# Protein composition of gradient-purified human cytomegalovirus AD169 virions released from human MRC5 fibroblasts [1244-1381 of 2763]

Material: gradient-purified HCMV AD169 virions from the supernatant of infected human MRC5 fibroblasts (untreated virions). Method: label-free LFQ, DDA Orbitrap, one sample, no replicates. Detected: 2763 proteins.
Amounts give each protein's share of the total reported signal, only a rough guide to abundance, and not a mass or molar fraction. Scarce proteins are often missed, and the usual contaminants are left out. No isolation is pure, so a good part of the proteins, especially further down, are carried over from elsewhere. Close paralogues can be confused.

Rank	Gene	Accession	Matched species	Abundance (ppm)	Usual location
1244	WFS1	O76024	Homo sapiens	40	endoplasmic reticulum and cytoplasmic vesicle
1245	CUX1	P39880	Homo sapiens	39	nucleus
1246	ISOC2	Q96AB3	Homo sapiens	39	cytoplasm and nucleus
1247	YBX3	P16989	Homo sapiens	39	cytoplasm and nucleus
1248	RPS21	P63220	Homo sapiens	39	cytoplasm and cytosol
1249	YBX1	P67809	Homo sapiens	39	cytoplasm and nucleus
1250	HNRNPH3	P31942	Homo sapiens	39	nucleus
1251	GAK	O14976	Homo sapiens	39	cytoplasm and perinuclear region
1252	DNAJB1	P25685	Homo sapiens	39	cytoplasm and nucleus
1253	TTLL12	Q14166	Homo sapiens	39	cytoplasm and midbody
1254	PICALM	Q13492	Homo sapiens	39	cell membrane and membrane
1255	FKBP4	Q02790	Homo sapiens	39	cytoplasm and cytosol
1256	PSMB7	Q99436	Homo sapiens	39	cytoplasm and nucleus
1257	HNRNPH2	P55795	Homo sapiens	39	nucleus and nucleoplasm
1258	PSME1	Q06323	Homo sapiens	39	
1259	PI4K2A	Q9BTU6	Homo sapiens	39	Golgi and membrane raft
1260	SPCS3	P61009	Homo sapiens	38	endoplasmic reticulum
1261	CYC1	P08574	Homo sapiens	38	mitochondrion
1262	KLC1	Q07866	Homo sapiens	38	cell projection and growth cone
1263	ARF5	P84085	Homo sapiens	38	Golgi and cytoplasm
1264	HSPA14	Q0VDF9	Homo sapiens	38	cytoplasm and cytosol
1265	NUDT5	Q9UKK9	Homo sapiens	38	nucleus
1266	QDPR	P09417	Homo sapiens	38	
1267	MVK	Q03426	Homo sapiens	38	cytoplasm and peroxisome
1268	IFIT2	P09913	Homo sapiens	38	cytoplasm and endoplasmic reticulum
1269	FHL1	Q13642	Homo sapiens	38	cytoplasm and nucleus
1270	RHEB	Q15382	Homo sapiens	38	endomembrane system and lysosome
1271	CTSB	P07858	Homo sapiens	38	lysosome and melanosome
1272	HNRNPC	P07910	Homo sapiens	38	nucleus
1273	DDAH1	O94760	Homo sapiens	38	
1274	UNC45A	Q9H3U1	Homo sapiens	38	cytoplasm and perinuclear region
1275	VAC14	Q08AM6	Homo sapiens	38	endosome membrane and microsome membrane
1276	CTTN	Q14247	Homo sapiens	38	cytoplasm and cytoskeleton
1277	HSDL2	Q6YN16	Homo sapiens	38	peroxisome and mitochondrion
1278	TXNL1	O43396	Homo sapiens	37	cytoplasm and nucleus
1279	AP1G1	O43747	Homo sapiens	37	Golgi and cytoplasmic vesicle
1280	COPZ1	P61923	Homo sapiens	37	cytoplasm and Golgi
1281	CPT2	P23786	Homo sapiens	37	mitochondrion
1282	XPO7	Q9UIA9	Homo sapiens	37	cytoplasm and nucleus
1283	PALM	O75781	Homo sapiens	37	cell membrane and cell projection
1284	ATP5ME	P56385	Homo sapiens	37	mitochondrion
1285	DYNLRB1	Q9NP97	Homo sapiens	37	cytoplasm and cytoskeleton
1286	KPNA1	P52294	Homo sapiens	37	cytoplasm and nucleus
1287	CUL3	Q13618	Homo sapiens	37	nucleus and Golgi
1288	PITPNB	P48739	Homo sapiens	37	Golgi and endoplasmic reticulum
1289	TYMP	P19971	Homo sapiens	37	
1290	GALE	Q14376	Homo sapiens	37	
1291	OSBP	P22059	Homo sapiens	37	cytoplasm and cytosol
1292	FADD	Q13158	Homo sapiens	37	cytoplasm
1293	PLEKHO2	Q8TD55	Homo sapiens	37	
1294	ILF2	Q12905	Homo sapiens	37	nucleus and nucleolus
1295	ALDH4A1	P30038	Homo sapiens	37	mitochondrion
1296	RABGGTA	Q92696	Homo sapiens	37	
1297	UL37	P16778	Human cytomegalovirus	37	host endoplasmic reticulum membrane and host Golgi apparatus membrane
1298	NCSTN	Q92542	Homo sapiens	37	membrane and cytoplasmic vesicle membrane
1299	MYO5A	Q9Y4I1	Homo sapiens	36	
1300	IER3IP1	Q9Y5U9	Homo sapiens	36	endoplasmic reticulum
1301	ITGA3	P26006	Homo sapiens	36	cell membrane and cell projection
1302	SEC24D	O94855	Homo sapiens	36	cytoplasmic vesicle and copii-coated vesicle membrane
1303	TM9SF4	Q92544	Homo sapiens	36	membrane and Golgi
1304	NAA15	Q9BXJ9	Homo sapiens	36	cytoplasm and nucleus
1305	FXR1	P51114	Homo sapiens	36	cytoplasm and cytoplasmic ribonucleoprotein granule
1306	ABHD14B	Q96IU4	Homo sapiens	36	cytoplasm and nucleus
1307	ACTR10	Q9NZ32	Homo sapiens	36	cytoplasm and cytoskeleton
1308	APPL2	Q8NEU8	Homo sapiens	36	early endosome membrane and nucleus
1309	SAMM50	Q9Y512	Homo sapiens	36	mitochondrion and cytoplasm
1310	PTPRA	P18433	Homo sapiens	35	cell membrane and cell junction
1311	FNTA	P49354	Homo sapiens	35	
1312	MMS19	Q96T76	Homo sapiens	35	nucleus and cytoplasm
1313	CORO7	P57737	Homo sapiens	35	Golgi and cytoplasmic vesicle
1314	GPX4	P36969	Homo sapiens	35	mitochondrion and cytoplasm
1315	BTF3	P20290	Homo sapiens	35	cytoplasm and nucleus
1316	CUL4B	Q13620	Homo sapiens	35	cytoplasm and nucleus
1317	LLGL1	Q15334	Homo sapiens	35	early endosome membrane and Golgi
1318	DBI	P07108	Homo sapiens	35	endoplasmic reticulum and Golgi
1319	TUBA4A	P68366	Homo sapiens	35	cytoplasm and cytoskeleton
1320	ME1	P48163	Homo sapiens	35	cytoplasm
1321	MCU	Q8NE86	Homo sapiens	35	mitochondrion
1322	EGFR	P00533	Homo sapiens	35	cell membrane and endoplasmic reticulum
1323	HERC4	Q5GLZ8	Homo sapiens	35	cytoplasm and cytosol
1324	EPB41L3	Q9Y2J2	Homo sapiens	35	cytoplasm and cytoskeleton
1325	NDUFV2	P19404	Homo sapiens	34	mitochondrion
1326	GBP1	P32455	Homo sapiens	34	cytoplasmic vesicle membrane and Golgi
1327	RPL37A	P61513	Homo sapiens	34	cytoplasm
1328	EEF1E1	O43324	Homo sapiens	34	cytoplasm and cytosol
1329	UL13	P16755	Human cytomegalovirus	34	host mitochondrion
1330	IGF2BP1	Q9NZI8	Homo sapiens	34	nucleus and cytoplasm
1331	PIEZO1	Q92508	Homo sapiens	34	endoplasmic reticulum and cell membrane
1332	PTPA	Q15257	Homo sapiens	34	cytoplasm and nucleus
1333	COMMD2	Q86X83	Homo sapiens	34	cytoplasm
1334	DDX17	Q92841	Homo sapiens	34	nucleus and nucleolus
1335	RTCA	O00442	Homo sapiens	34	nucleus and nucleoplasm
1336	RECQL	P46063	Homo sapiens	34	nucleus
1337	EFTUD2	Q15029	Homo sapiens	34	nucleus
1338	ASAH1	Q13510	Homo sapiens	33	lysosome and secreted
1339	ATG7	O95352	Homo sapiens	33	cytoplasm and preautophagosomal structure
1340	AIMP2	Q13155	Homo sapiens	33	cytoplasm and cytosol
1341	UQCRFS1	P47985	Homo sapiens	33	mitochondrion
1342	PRKAA1	Q13131	Homo sapiens	33	cytoplasm and nucleus
1343	CUL5	Q93034	Homo sapiens	33	nucleus
1344	ELOC	Q15369	Homo sapiens	33	nucleus
1345	UL112/UL113	P17151	Human cytomegalovirus	33	host nucleus and virion
1346	PLAUR	Q03405	Homo sapiens	33	cell membrane and cell projection
1347	HNRNPA0	Q13151	Homo sapiens	33	nucleus
1348	TAOK1	Q7L7X3	Homo sapiens	33	cytoplasm
1349	ELOVL1	Q9BW60	Homo sapiens	33	endoplasmic reticulum
1350	SNX8	Q9Y5X2	Homo sapiens	33	early endosome membrane
1351	TOMM6	Q96B49	Homo sapiens	33	mitochondrion
1352	HNRNPR	O43390	Homo sapiens	33	nucleus and microsome
1353	PBXIP1	Q96AQ6	Homo sapiens	32	cytoplasm and cytoskeleton
1354	REXO2	Q9Y3B8	Homo sapiens	32	mitochondrion and cytoplasm
1355	ATP6V0A1	Q93050	Homo sapiens	32	cytoplasmic vesicle and clathrin-coated vesicle membrane
1356	IAH1	Q2TAA2	Homo sapiens	32	
1357	SRR	Q9GZT4	Homo sapiens	32	
1358	PTPN11	Q06124	Homo sapiens	32	cytoplasm and nucleus
1359	SUGT1	Q9Y2Z0	Homo sapiens	32	cytoplasm and nucleus
1360	SRP54	P61011	Homo sapiens	32	nucleus and cytoplasm
1361	ERGIC2	Q96RQ1	Homo sapiens	32	endoplasmic reticulum and Golgi
1362	RDH11	Q8TC12	Homo sapiens	32	endoplasmic reticulum
1363	SCAMP4	Q969E2	Homo sapiens	32	membrane
1364	ALG1	Q9BT22	Homo sapiens	32	endoplasmic reticulum
1365	ADSL	P30566	Homo sapiens	32	
1366	GLRX	P35754	Homo sapiens	32	cytoplasm
1367	SEC24A	O95486	Homo sapiens	32	cytoplasmic vesicle and copii-coated vesicle membrane
1368	GSS	P48637	Homo sapiens	32	
1369	EIF4G2	P78344	Homo sapiens	31	
1370	BAG5	Q9UL15	Homo sapiens	31	
1371	CRIP2	P52943	Homo sapiens	31	
1372	ELOB	Q15370	Homo sapiens	31	nucleus
1373	PRPSAP1	Q14558	Homo sapiens	31	
1374	NDUFB10	O96000	Homo sapiens	31	mitochondrion
1375	VPS29	Q9UBQ0	Homo sapiens	31	cytoplasm and membrane
1376	SEC11A	P67812	Homo sapiens	31	endoplasmic reticulum
1377	MX2	P20592	Homo sapiens	31	cytoplasm and nucleus
1378	VPS51	Q9UID3	Homo sapiens	31	Golgi and recycling endosome
1379	VPS11	Q9H270	Homo sapiens	31	endosome and late endosome membrane
1380	SRPRA	P08240	Homo sapiens	31	endoplasmic reticulum
1381	MAT2B	Q9NZL9	Homo sapiens	31	